## MFAP2, Microfibril associated protein 2 in Sus scrofa [A0A287AAB8]

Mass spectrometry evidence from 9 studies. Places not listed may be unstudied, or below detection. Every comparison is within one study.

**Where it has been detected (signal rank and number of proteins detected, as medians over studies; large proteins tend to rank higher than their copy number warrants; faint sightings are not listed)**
artery; #210 of 2100 (1 study)
articular cartilage; #200 of 520 (1 study)
lung; #730 of 4600 (1 study)
longissimus dorsi muscle; #1500 of 5100 (1 study)
liver; #1800 of 5600 (1 study)
pancreas; #2100 of 6000 (1 study)
breast; #1300 of 2200 (1 study)
lung lower lobe; #1600 of 3200 (1 study)
right atrium; #2000 of 5200 (1 study)
left atrium; #2400 of 5200 (1 study)
right ventricle; #2400 of 5000 (1 study)
left ventricle; #3100 of 5000 (1 study)

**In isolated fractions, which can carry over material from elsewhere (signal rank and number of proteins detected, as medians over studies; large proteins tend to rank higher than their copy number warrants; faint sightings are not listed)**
stomach, decellularized extracellular matrix; #49 of 660 (1 study)
small intestine, extracellular matrix; #100 of 700 (1 study)
artery, decellularized extracellular matrix; #220 of 2400 (1 study)

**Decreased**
6 months vs 0 months old, large-body Lijiang pigs [longissimus dorsi muscle of large-body Lijiang pigs]: 3x (n=3)
6 months vs 0 months old, small-body Lijiang pigs [longissimus dorsi muscle of small-body Lijiang pigs]: 2.9x (n=3)